Tc00.1047053510667.120 (Galactokinase, putative) in Trypanosoma cruzi

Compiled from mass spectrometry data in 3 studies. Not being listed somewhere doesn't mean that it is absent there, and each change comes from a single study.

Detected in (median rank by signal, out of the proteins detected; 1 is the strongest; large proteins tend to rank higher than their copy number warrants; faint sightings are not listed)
epimastigotes [no. 500 of 7500 (1 study)]
cultured cells [no. 700 of 1900 (1 study)]
trypomastigotes [no. 980 of 3400 (1 study)]
cultured cells [no. 1200 of 2600 (2 studies, 1100 to 1300)]

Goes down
Trypanosoma cruzi CL Brener parasites; amastigote vs epimastigote stage: 31x (n=8)
Trypanosoma cruzi Sylvio X10 amastigotes purified from infected H9-C2 cardiomyocyte cultures vs Trypanosoma cruzi Sylvio X10 epimastigotes from axenic culture; amastigotes vs epimastigotes: 20x (n=4)
Trypanosoma cruzi Sylvio X10 cell culture-derived trypomastigotes from infected H9-C2 cardiomyocyte cultures vs Trypanosoma cruzi Sylvio X10 epimastigotes from axenic culture; cell-derived trypomastigotes vs epimastigotes: 5.1x (n=4)